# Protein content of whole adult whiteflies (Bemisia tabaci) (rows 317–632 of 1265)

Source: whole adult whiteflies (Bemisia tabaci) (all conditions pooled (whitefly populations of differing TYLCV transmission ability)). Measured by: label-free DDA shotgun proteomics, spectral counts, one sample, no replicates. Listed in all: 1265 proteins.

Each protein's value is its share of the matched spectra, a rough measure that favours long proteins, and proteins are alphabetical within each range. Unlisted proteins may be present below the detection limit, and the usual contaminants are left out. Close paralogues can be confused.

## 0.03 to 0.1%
Gene	Protein id	Name
A0A077DF92	A0A077DF92	Actin
A0A1L2F5M0	A0A1L2F5M0	Serine protease inhibitor 4
A0A1W5KJU0	A0A1W5KJU0	Cathepsin B
A0A4Y5T679	A0A4Y5T679	Transcription factor BTF3
A0A6C0M9R9	A0A6C0M9R9	Glutathione S-transferase D7
A0A6C0MCJ2	A0A6C0MCJ2	Glutathione S-transferase D8
A0A7S5HG48	A0A7S5HG48	Putative glutamic acid-rich protein
A0A7S5HG90	A0A7S5HG90	Neurofilament heavy polypeptide-like protein
Adk3	A0A9P0F7X0	GTP:AMP phosphotransferase, mitochondrial
Ak2	A0A9P0AIY4	Adenylate kinase
BEMITA_LOCUS10069	A0A9P0F6S7	KOW domain-containing protein
BEMITA_LOCUS10083	A0A9P0F4C5	Eukaryotic translation initiation factor 3 subunit G
BEMITA_LOCUS10104	A0A9P0G2M0	T-complex protein 1 subunit eta
BEMITA_LOCUS10180	A0A9P0AFB3	NADH dehydrogenase [ubiquinone] 1 beta subcomplex subunit 6
BEMITA_LOCUS10201	A0A9P0AIS3	Eukaryotic translation initiation factor 3 subunit J
BEMITA_LOCUS10209	A0A9P0AHC9	Histone H3
BEMITA_LOCUS10276	A0A9P0G110	Small ribosomal subunit protein uS17
BEMITA_LOCUS10306	A0A9P0F4J5	RNA helicase
BEMITA_LOCUS10313	A0A9P0CGJ3	NADP-dependent oxidoreductase domain-containing protein
BEMITA_LOCUS10364	A0A9P0CGK2	Proline dehydrogenase
BEMITA_LOCUS10395	A0A9P0G2P0	Uncharacterized protein
BEMITA_LOCUS10413	A0A9P0AD20	J domain-containing protein
BEMITA_LOCUS10432	A0A9P0AHB2	28S ribosomal protein S36, mitochondrial
BEMITA_LOCUS1048	A0A9P0EZ20	cAMP-dependent protein kinase type II regulatory subunit
BEMITA_LOCUS1049	A0A9P0EXU4	Ubiquilin-like protein
BEMITA_LOCUS10599	A0A9P0AFH4	Peroxisomal multifunctional enzyme type 2
BEMITA_LOCUS10623	A0A9P0AI44	Uncharacterized protein
BEMITA_LOCUS10807	A0A9P0CEE9	Prohibitin
BEMITA_LOCUS10921	A0A9P0AJ48	Dihydropteridine reductase
BEMITA_LOCUS1101	A0A9P0C6X5	Proteasome subunit alpha type
BEMITA_LOCUS11029	A0A9P0AKB9	Uncharacterized protein
BEMITA_LOCUS11031	A0A9P0F530	Enoyl reductase (ER) domain-containing protein
BEMITA_LOCUS11210	A0A9P0AIU0	SH3 domain-binding glutamic acid-rich protein
BEMITA_LOCUS11313	A0A9P0F5C5	Rhodanese domain-containing protein
BEMITA_LOCUS11322	A0A9P0G2U4	Probable methylmalonate-semialdehyde/malonate-semialdehyde dehydrogenase [acylating], mitochondrial
BEMITA_LOCUS11334	A0A9P0AGZ5	Small ribosomal subunit protein uS15m
BEMITA_LOCUS11340	A0A9P0F8W3	RRM domain-containing protein
BEMITA_LOCUS1139	A0A9P0FZL3	Annexin
BEMITA_LOCUS11391	A0A9P0AHE9	Cuticular protein
BEMITA_LOCUS11433	A0A9P0F807	Pyrroline-5-carboxylate reductase
BEMITA_LOCUS11455	A0A9P0G4P5	40S ribosomal protein S4
BEMITA_LOCUS11666	A0A7S5LK38	Alpha-mannosidase
BEMITA_LOCUS11735	A0A9P0F885	proteasome endopeptidase complex
BEMITA_LOCUS11838	A0A9P0F5Z7	6-pyruvoyltetrahydropterin synthase
BEMITA_LOCUS11896	A0A9P0ALU8	Outer dense fiber protein 3
BEMITA_LOCUS12004	A0A9P0AL31	BAT2 N-terminal domain-containing protein
BEMITA_LOCUS1209	A0A9N9ZXX4	Nuclear protein 1
BEMITA_LOCUS12260	A0A9P0AKR4	D-3-phosphoglycerate dehydrogenase
BEMITA_LOCUS12286	A0A9P0F8M8	MICOS complex subunit
BEMITA_LOCUS1238	A0A9P0A0M1	DZF domain-containing protein
BEMITA_LOCUS12402	A0A9P0AL09	Zinc finger CHCC-type domain-containing protein
BEMITA_LOCUS12434	A0A9P0AL26	Uncharacterized protein
BEMITA_LOCUS12562	A0A9P0AN00	RRM domain-containing protein
BEMITA_LOCUS12598	A0A9P0F8K4	Phosphotyrosine protein phosphatase I domain-containing protein
BEMITA_LOCUS12616	A0A9P0AGW5	Methionine adenosyltransferase 2 subunit beta
BEMITA_LOCUS12620	A0A9P0AN36	Calcium-transporting ATPase
BEMITA_LOCUS12639	A0A9P0F8M0	Small ribosomal subunit protein eS17
BEMITA_LOCUS12643	A0A9P0AM81	Thioredoxin domain-containing protein
BEMITA_LOCUS12662	A0A9P0AJF9	Small ribosomal subunit protein uS13
BEMITA_LOCUS12665	A0A9P0ALI5	Endophilin-B1
BEMITA_LOCUS12698	A0A9P0AJH9	Cytochrome b-c1 complex subunit 6
BEMITA_LOCUS12709	A0A9P0AJI9	Eukaryotic translation initiation factor 3 subunit I
BEMITA_LOCUS12749	A0A9P0CAC3	CHCH domain-containing protein
BEMITA_LOCUS1276	A0A9P0A0V6	T-complex protein 1 subunit alpha
BEMITA_LOCUS12831	A0A9P0AK61	thioredoxin-disulfide reductase (NADPH)
BEMITA_LOCUS12924	A0A9P0AJY5	Carboxylic ester hydrolase
BEMITA_LOCUS1302	A0A9P0EW69	T-complex protein 1 subunit gamma
BEMITA_LOCUS13052	A0A9P0F739	40S ribosomal protein S8
BEMITA_LOCUS1306	A0A9P0A0V4	DRBM domain-containing protein
BEMITA_LOCUS13126	A0A9P0F763	Pentatricopeptide repeat-containing protein 2, mitochondrial
BEMITA_LOCUS13221	A0A9P0AN83	NADH dehydrogenase [ubiquinone] 1 alpha subcomplex subunit 12
BEMITA_LOCUS13240	A0A9P0AI06	Uncharacterized protein
BEMITA_LOCUS13714	A0A9P0G526	Tropomodulin
BEMITA_LOCUS13720	A0A9P0CE78	RRM domain-containing protein
BEMITA_LOCUS13743	A0A9P0AP41	Mitochondrial import inner membrane translocase subunit
BEMITA_LOCUS13787	A0A9P0ANU6	Complexin
BEMITA_LOCUS13801	A0A9P0F7G8	Cuticle protein CPCFC domain-containing protein
BEMITA_LOCUS13905	A0A9P0C7A0	ATP synthase mitochondrial F1 complex assembly factor 1
BEMITA_LOCUS13955	A0A9P0ANR3	Large ribosomal subunit protein eL31
BEMITA_LOCUS14088	A0A9P0CAP1	Aldose 1-epimerase
BEMITA_LOCUS14127	A0A9P0CFQ6	Uncharacterized protein
BEMITA_LOCUS14194	A0A9P0AJS5	V-type proton ATPase subunit F
BEMITA_LOCUS14279	A0A9P0AP91	Uncharacterized protein
BEMITA_LOCUS1461	A0A9P0EY71	S-methyl-5'-thioadenosine phosphorylase
BEMITA_LOCUS1503	M1MER8	Heterotrimeric guanine nucleotide-binding protein beta subunit
BEMITA_LOCUS1590	M9VAC6	glutathione transferase
BEMITA_LOCUS160	A0AAI8Y5W8	RRM domain-containing protein
BEMITA_LOCUS1616	A0A9P0EWG5	1,4-alpha-glucan branching enzyme
BEMITA_LOCUS1646	A0A9P0A118	Uncharacterized protein
BEMITA_LOCUS1674	A0A9N9ZY87	NADH dehydrogenase [ubiquinone] 1 alpha subcomplex subunit 10, mitochondrial
BEMITA_LOCUS1728	A0A9P0A1M1	26S proteasome non-ATPase regulatory subunit 4
BEMITA_LOCUS1735	A0A9N9ZYS4	Proteasome subunit alpha type-7-1
BEMITA_LOCUS1770	A0A9P0G2I2	RNA helicase
BEMITA_LOCUS1779	A0A9P0A1B0	Uncharacterized protein
BEMITA_LOCUS1847	A0A9P0A2X4	NADH dehydrogenase [ubiquinone] 1 beta subcomplex subunit 5, mitochondrial
BEMITA_LOCUS1902	A0A9P0EZH1	Synapsin ATP-binding domain-containing protein
BEMITA_LOCUS1930	A0A9P0A229	Ribosomal protein L11
BEMITA_LOCUS1942	A0A9P0A353	Disks large 1 tumor suppressor protein
BEMITA_LOCUS1958	A0A9P0EWS9	40S ribosomal protein S12
BEMITA_LOCUS2042	A0A9P0A3A9	Isocitrate dehydrogenase
BEMITA_LOCUS2125	A0A9P0A3S6	Chromo domain-containing protein
BEMITA_LOCUS2128	A0A9P0C797	RNA helicase
BEMITA_LOCUS2141	A0A9P0A1W0	Succinate--CoA ligase
BEMITA_LOCUS2144	A0A9P0A2A0	3-hydroxyacyl-CoA dehydrogenase type-2
BEMITA_LOCUS2165	A0A9P0A3I9	4-aminobutyrate aminotransferase
BEMITA_LOCUS2214	A0A9P0A3Y2	Thioredoxin domain-containing protein
BEMITA_LOCUS2272	A0A9P0EX93	Small ribosomal subunit protein uS2
BEMITA_LOCUS2320	A0A9P0EZU2	Laminin subunit alpha
BEMITA_LOCUS2339	A0A9P0A2R8	Large ribosomal subunit protein uL16
BEMITA_LOCUS2461	A0A9P0G2N6	Uncharacterized protein
BEMITA_LOCUS2556	A0A9P0A2S6	ATP synthase F(0) complex subunit e, mitochondrial
BEMITA_LOCUS2598	A0A9P0A0C9	V-type proton ATPase subunit G
BEMITA_LOCUS2616	A0A9P0A334	hydroxyacylglutathione hydrolase
BEMITA_LOCUS2867	A0A9P0A0U6	UV excision repair protein RAD23
BEMITA_LOCUS2889	A0A9P0F0B8	6-phosphogluconolactonase
BEMITA_LOCUS290	A0A9N9ZW51	Cytochrome b-c1 complex subunit 8
BEMITA_LOCUS2904	A0A9P0F0C3	Single domain-containing protein
BEMITA_LOCUS2905	A0A9P0A3T5	NADH dehydrogenase [ubiquinone] 1 alpha subcomplex subunit 7
BEMITA_LOCUS2929	A0A9P0G0W3	AAA+ ATPase domain-containing protein
BEMITA_LOCUS303	A0A9P0A068	60S ribosomal protein L7
BEMITA_LOCUS3032	A0A9P0A418	T-complex protein 1 subunit delta
BEMITA_LOCUS3061	A0A9P0EXS6	NADH dehydrogenase [ubiquinone] 1 alpha subcomplex subunit 5
BEMITA_LOCUS3107	A0A9P0F0W8	Uncharacterized protein
BEMITA_LOCUS3153	A0A9P0A4A9	EF-hand domain-containing protein
BEMITA_LOCUS3191	A0A9P0A0N4	Uncharacterized protein
BEMITA_LOCUS3222	A0A9P0A4K2	Ubiquitin carboxyl-terminal hydrolase
BEMITA_LOCUS3230	A0A7S5HGR8	SP18.3
BEMITA_LOCUS3239	A0A9P0A5X0	NADH dehydrogenase [ubiquinone] 1 beta subcomplex subunit 4
BEMITA_LOCUS3288	A0A9P0A462	S-phase kinase-associated protein 1
BEMITA_LOCUS3301	A0A9P0EY05	Succinyl-CoA:3-ketoacid-coenzyme A transferase
BEMITA_LOCUS3373	A0A9P0F0S1	Small ribosomal subunit protein uS12
BEMITA_LOCUS3487	A0A9P0F052	Dynactin subunit 2
BEMITA_LOCUS3558	A0A9P0A520	RRM domain-containing protein
BEMITA_LOCUS3565	A0A9P0A678	Ribosome-recycling factor, mitochondrial
BEMITA_LOCUS3654	A0A9P0A2D7	Uncharacterized protein
BEMITA_LOCUS3699	A0A9P0A5J3	Uncharacterized protein
BEMITA_LOCUS3700	A0A9P0A4I5	NAD(P)-binding domain-containing protein
BEMITA_LOCUS3703	A0A9P0A1L6	Phosphoenolpyruvate carboxykinase
BEMITA_LOCUS3707	A0A9P0A4Y7	Laminin subunit beta-1
BEMITA_LOCUS378	A0A9P0EYH4	NADH dehydrogenase [ubiquinone] 1 alpha subcomplex subunit 8
BEMITA_LOCUS3820	A0A9P0EYL9	Ribosomal protein S19
BEMITA_LOCUS383	A0A5J6KA92	peptidylprolyl isomerase
BEMITA_LOCUS3839	A0A9P0F0H2	Tropomyosin
BEMITA_LOCUS3897	A0A9P0A5C7	NADH dehydrogenase [ubiquinone] 1 beta subcomplex subunit 9
BEMITA_LOCUS4032	A0A9P0A258	T-complex protein 1 subunit epsilon
BEMITA_LOCUS404	A0A9P0EVP3	Eukaryotic translation initiation factor eIF1
BEMITA_LOCUS4156	A0A9P0A644	glutamate dehydrogenase
BEMITA_LOCUS4199	A0A9P0A5W6	Cuticle protein
BEMITA_LOCUS4202	A0A9P0C8N0	Cuticular protein
BEMITA_LOCUS4210	A0A9P0A675	Cuticle protein
BEMITA_LOCUS4224	A0A9P0CC31	Cuticle protein
BEMITA_LOCUS4226	A0A9P0EYZ4	Cuticle protein
BEMITA_LOCUS4231	A0A9P0CBQ4	Uncharacterized protein
BEMITA_LOCUS4308	A0A9P0A6M0	4a-hydroxytetrahydrobiopterin dehydratase
BEMITA_LOCUS4364	A0A9P0C7N5	Eukaryotic translation initiation factor 3 subunit D
BEMITA_LOCUS4383	A0A9P0A686	Serine hydroxymethyltransferase
BEMITA_LOCUS4408	A0A9P0G008	ATP synthase F1 subunit epsilon
BEMITA_LOCUS4424	A0A9P0CEC2	K Homology domain-containing protein
BEMITA_LOCUS4451	A0A9P0A6C8	BAG domain-containing protein
BEMITA_LOCUS4533	A0A9P0A5Y8	Deltamethrin resistance protein prag01 domain-containing protein
BEMITA_LOCUS4560	A0A9P0C942	Calcyclin-binding protein
BEMITA_LOCUS4574	A0A9P0EZA9	Rho GDP-dissociation inhibitor 3
BEMITA_LOCUS4629	A0A9P0A878	SGTA homodimerisation domain-containing protein
BEMITA_LOCUS4646	A0A9P0F2D6	Nuclear pore complex protein Nup98-Nup96
BEMITA_LOCUS4681	A0A9P0G3G5	Mitochondrial import inner membrane translocase subunit
BEMITA_LOCUS4707	A0A9P0C8Z1	Ribosome-recycling factor, mitochondrial
BEMITA_LOCUS4708	A0A9P0A8C8	Cytosolic fatty-acid binding proteins domain-containing protein
BEMITA_LOCUS4792	A0A9P0A8Y0	Peptidase C45 hydrolase domain-containing protein
BEMITA_LOCUS4828	A0A9P0A759	Cathepsin propeptide inhibitor domain-containing protein
BEMITA_LOCUS4848	A0A9P0A3M2	Short-chain specific acyl-CoA dehydrogenase, mitochondrial
BEMITA_LOCUS4905	A0A9P0F2N4	Sorting nexin-3
BEMITA_LOCUS5002	A0A9P0A3X1	Dynamin
BEMITA_LOCUS5059	A0A9P0A406	J domain-containing protein
BEMITA_LOCUS5118	A0A9P0A9L7	Circadian clock-controlled protein
BEMITA_LOCUS5151	A0A9P0CCK0	Clathrin light chain
BEMITA_LOCUS5156	A0A9P0A7T7	Thioredoxin-like fold domain-containing protein
BEMITA_LOCUS5157	A0A9P0A5B6	Failed axon connections
BEMITA_LOCUS5163	A0A9P0F1R7	Kinesin light chain
BEMITA_LOCUS5201	A0A9P0A7V1	LIM zinc-binding domain-containing protein
BEMITA_LOCUS5218	A0A9P0A490	NADH dehydrogenase [ubiquinone] 1 alpha subcomplex subunit 2
BEMITA_LOCUS5238	A0A9P0A7X3	Uncharacterized protein
BEMITA_LOCUS5251	A0A9P0A9U7	Cytokine-like nuclear factor N-PAC
BEMITA_LOCUS5284	A0A9P0A814	Luciferin 4-monooxygenase
BEMITA_LOCUS5343	A0A9P0A839	Pseudouridine-5'-phosphatase
BEMITA_LOCUS5448	A0A9P0F049	Peptidase C1A papain C-terminal domain-containing protein
BEMITA_LOCUS5467	A0A9P0CB05	La-related protein 1
BEMITA_LOCUS5469	A0A9P0A8W6	Small ribosomal subunit protein uS9
BEMITA_LOCUS5556	A0A7S5HG86	40S ribosomal protein S14
BEMITA_LOCUS5559	A0A9P0G3L1	Integrin alpha-PS2
BEMITA_LOCUS5627	A0A9P0F263	39S ribosomal protein L41, mitochondrial
BEMITA_LOCUS5650	A0A9P0F3E4	Uncharacterized protein
BEMITA_LOCUS5712	A0A9P0A7Z3	Micrococcal nuclease
BEMITA_LOCUS5737	A0A9P0F3H5	26S proteasome regulatory subunit 8
BEMITA_LOCUS5873	A0A9P0CEX5	Zasp-like motif domain-containing protein
BEMITA_LOCUS5913	A0A9P0F323	Intersectin-1
BEMITA_LOCUS5920	A0A9P0A6R6	Histone H2A
BEMITA_LOCUS5945	A0A9P0F0L1	Pur-alpha
BEMITA_LOCUS6042	A0A7S5LJZ4	Small ribosomal subunit protein uS5
BEMITA_LOCUS6044	A0A9P0A6Y7	Proteasome subunit alpha type
BEMITA_LOCUS6064	A0A9P0F0P6	Dihydrolipoamide acetyltransferase component of pyruvate dehydrogenase complex
BEMITA_LOCUS6116	A0A9P0F3V8	Uncharacterized protein
BEMITA_LOCUS6163	A0A9P0A9W4	28S ribosomal protein S27, mitochondrial
BEMITA_LOCUS6239	A0A9P0F3Z8	Uncharacterized protein
BEMITA_LOCUS6247	A0A9P0G4X8	Cuticular protein
BEMITA_LOCUS6317	A0A9P0C9G8	Cuticular protein
BEMITA_LOCUS6318	A0A9P0F3F1	Cuticular protein
BEMITA_LOCUS639	A0A9P0A0V5	Eukaryotic translation initiation factor 4C
BEMITA_LOCUS6402	A0A9P0A943	Cuticular protein
BEMITA_LOCUS6404	A0A9P0A697	Cuticular protein
BEMITA_LOCUS6407	A0A9P0AA64	Cuticular protein
BEMITA_LOCUS6430	A0A9P0F3I8	HIT domain-containing protein
BEMITA_LOCUS6474	A0A9P0F3K3	Pyruvate dehydrogenase E1 component subunit alpha
BEMITA_LOCUS6646	A0A9P0F3R4	Small ribosomal subunit protein mS31
BEMITA_LOCUS6659	A0A7S5HGN4	40S ribosomal protein S3
BEMITA_LOCUS6665	A0A9P0F3R8	Probable prefoldin subunit 6
BEMITA_LOCUS6716	A0A9P0AAP6	Peptidyl-prolyl cis-trans isomerase
BEMITA_LOCUS673	A0A9P0G1F3	UMP-CMP kinase
BEMITA_LOCUS6750	A0A9P0ACB9	Uncharacterized protein
BEMITA_LOCUS6754	A0A9P0F4I9	Small ribosomal subunit protein uS10
BEMITA_LOCUS6812	A0A9P0ACG1	Large ribosomal subunit protein mL46
BEMITA_LOCUS695	A0A9P0C061	RNA-binding protein cabeza
BEMITA_LOCUS6957	A0A9P0ABE8	STI1 domain-containing protein
BEMITA_LOCUS6967	A0A9P0ACR6	Large ribosomal subunit protein uL11
BEMITA_LOCUS7002	A0A9P0AD58	Large ribosomal subunit protein uL2
BEMITA_LOCUS7051	A0A9P0ABY7	Cystathionine beta-synthase
BEMITA_LOCUS7052	A0A9P0AA49	Synaptosomal-associated protein
BEMITA_LOCUS7082	A0A9P0AA67	Enoyl-CoA delta isomerase 1, mitochondrial
BEMITA_LOCUS7083	A0A9P0ADA1	thioredoxin-dependent peroxiredoxin
BEMITA_LOCUS7113	A0A9P0AD16	Cuticular protein
BEMITA_LOCUS7116	A0A9P0CEA7	LsmAD domain-containing protein
BEMITA_LOCUS7125	A0A9P0ABE7	Elongation factor 1-gamma
BEMITA_LOCUS7145	A0A9P0CA54	Endophilin-A
BEMITA_LOCUS7155	A0A9P0ADF2	Cytochrome b5
BEMITA_LOCUS7191	A0A9P0AD62	Selenide, water dikinase
BEMITA_LOCUS7197	A0A9P0F482	Pseudouridine-5'-phosphatase
BEMITA_LOCUS7211	A0A9P0F3L7	Mitochondrial-processing peptidase subunit alpha
BEMITA_LOCUS724	A0A7S5HG63	14-3-3 protein zeta
BEMITA_LOCUS726	A0A9P0A0N6	J domain-containing protein
BEMITA_LOCUS731	A0A9P0EYE6	Uncharacterized protein
BEMITA_LOCUS7366	A0A9P0ABW5	Actin-interacting protein 1
BEMITA_LOCUS7400	A0A9P0A9J3	Succinate-semialdehyde dehydrogenase
BEMITA_LOCUS7486	A0A9P0AC30	Methanethiol oxidase
BEMITA_LOCUS7502	A0A9P0AC39	CS domain-containing protein
BEMITA_LOCUS7562	A0A9P0G552	NADP-dependent oxidoreductase domain-containing protein
BEMITA_LOCUS7585	A0A9P0G259	Cyclic nucleotide-binding domain-containing protein
BEMITA_LOCUS7661	A0A9P0ACN5	Cuticle protein
BEMITA_LOCUS7663	A0A9P0G562	RNA helicase
BEMITA_LOCUS7668	A0A9P0ACC2	GMP synthase (glutamine-hydrolyzing)
BEMITA_LOCUS7725	A0A9P0AB85	Sorbitol dehydrogenase
BEMITA_LOCUS7730	A0A9P0AA42	Aspartate aminotransferase, cytoplasmic
BEMITA_LOCUS7744	A0A9P0G568	glycogenin glucosyltransferase
BEMITA_LOCUS7751	A0A9P0ACH6	Protein CDV3 homolog
BEMITA_LOCUS7845	A0A9P0ACN9	Acidic leucine-rich nuclear phosphoprotein 32 family member A
BEMITA_LOCUS7873	A0A9P0AAD5	Large ribosomal subunit protein eL21
BEMITA_LOCUS8059	A0A9P0G296	RCC1-like domain-containing protein
BEMITA_LOCUS8063	A0A9P0AET8	39S ribosomal protein L12, mitochondrial
BEMITA_LOCUS8067	A0A9P0F5S8	Lactoylglutathione lyase
BEMITA_LOCUS809	A0A9N9ZWY2	Tumor protein D54
BEMITA_LOCUS810	A0A9N9ZZU3	Large ribosomal subunit protein eL22
BEMITA_LOCUS8151	A0A9P0AAY3	Caprin-1 dimerization domain-containing protein
BEMITA_LOCUS8163	A0A9P0A996	Glycine--tRNA ligase
BEMITA_LOCUS8175	A0A9P0ADP1	protein disulfide-isomerase
BEMITA_LOCUS8221	A0A9P0A9C7	Nuclear receptor coactivator 5
BEMITA_LOCUS8222	A0A9P0ADH4	40S ribosomal protein S6
BEMITA_LOCUS8255	A0A9P0AB53	EF-hand domain-containing protein
BEMITA_LOCUS8289	A0A9P0ADI6	40S ribosomal protein S25
BEMITA_LOCUS8309	A0A9P0AEF4	COX assembly mitochondrial protein
BEMITA_LOCUS8313	A0A9P0ADN1	Prefoldin subunit 5
BEMITA_LOCUS8329	A0A9P0G450	Uncharacterized protein
BEMITA_LOCUS8337	A0A9P0ADL6	Large ribosomal subunit protein bL32m
BEMITA_LOCUS8339	A0A7S5HG42	Ribosomal protein L15
BEMITA_LOCUS8414	A0A9P0F5B5	Ubiquitin-ribosomal protein eL40 fusion protein
BEMITA_LOCUS8462	A0A9P0AEP9	10 kDa heat shock protein, mitochondrial
BEMITA_LOCUS8483	A0A9P0ADX3	small monomeric GTPase
BEMITA_LOCUS8492	A0A9P0F5E0	La protein
BEMITA_LOCUS8609	A0A9P0AFT7	Uncharacterized protein
BEMITA_LOCUS8636	A0A9P0AA10	Small ubiquitin-related modifier
BEMITA_LOCUS8780	A0A9P0AGF3	Regucalcin
BEMITA_LOCUS8812	A0A9P0AG63	Uncharacterized protein
BEMITA_LOCUS8836	A0A9P0F5P8	OCIA domain-containing protein
BEMITA_LOCUS8931	A0A9P0AEP5	Cytochrome c oxidase subunit 4
BEMITA_LOCUS8935	A0A9P0F6N2	AAA+ ATPase domain-containing protein
BEMITA_LOCUS8936	A0A9P0F575	Charged multivesicular body protein 4b
BEMITA_LOCUS8948	A0A9P0AEQ6	Chitin-binding type-2 domain-containing protein
BEMITA_LOCUS8949	A0A9P0AGF1	Chitin-binding type-2 domain-containing protein
BEMITA_LOCUS8967	A0A9P0AGG0	Elongation factor G, mitochondrial
BEMITA_LOCUS8972	A0A9P0F6P4	ACB domain-containing protein
BEMITA_LOCUS908	A0A9P0A065	MICOS complex subunit MIC19
BEMITA_LOCUS9081	A0A9P0AEY3	Proteasome subunit alpha type
BEMITA_LOCUS9083	A0A9P0F3G1	Achaete scute target 1
BEMITA_LOCUS9102	A0A9P0CDQ8	26S proteasome non-ATPase regulatory subunit 14
BEMITA_LOCUS9116	A0A9P0F5C8	EF-hand domain-containing protein
BEMITA_LOCUS9117	A0A9P0F5Y6	EF-hand domain-containing protein
BEMITA_LOCUS916	A0A9N9ZZL9	palmitoyl-protein hydrolase
BEMITA_LOCUS9244	A0A9P0AF82	Glucosidase 2 subunit beta
BEMITA_LOCUS9286	A0A9P0AGB1	DJ-1/PfpI domain-containing protein
BEMITA_LOCUS9296	A0A9P0CCE9	PPM-type phosphatase domain-containing protein
BEMITA_LOCUS9348	A0A9P0F656	Uncharacterized protein
BEMITA_LOCUS9372	A0A9P0AD84	Alpha-soluble NSF attachment protein
BEMITA_LOCUS9378	A0A9P0F5L3	Ubiquitin-like domain-containing protein
BEMITA_LOCUS9380	A0A9P0AFU3	Protein lin-7 homolog
BEMITA_LOCUS9390	A0A9P0AH94	Uncharacterized protein
BEMITA_LOCUS9531	A0A9P0ADJ2	EF-hand domain-containing protein
BEMITA_LOCUS9541	A0A9P0C9D1	aldehyde dehydrogenase (NAD(+))
BEMITA_LOCUS9593	A0A9P0AFZ9	Proteasomal ubiquitin receptor ADRM1 homolog
BEMITA_LOCUS9648	A0A9P0G2I8	Heat shock protein 83
BEMITA_LOCUS9657	A0A9P0F7D4	DUF1907 domain-containing protein
BEMITA_LOCUS9679	A0A9P0C5W7	Alpha-taxilin
BEMITA_LOCUS9743	A0A9P0AIC2	Complement component 1 Q subcomponent-binding protein, mitochondrial
BEMITA_LOCUS9753	A0A9P0CGB8	CD109 antigen
BEMITA_LOCUS9806	A0A9P0C5Y3	Ubiquitin carboxyl-terminal hydrolase
BEMITA_LOCUS9847	A0A9P0F6L4	Ornithine aminotransferase
BEMITA_LOCUS9928	A0A9P0G2K5	Bleomycin hydrolase
CSP	D6N3A3	Chemosensory protein
PHGPX2	A0A0U1XNR8	Glutathione peroxidase
S5YSM1	S5YSM1	Probable hydroxyacid-oxoacid transhydrogenase, mitochondrial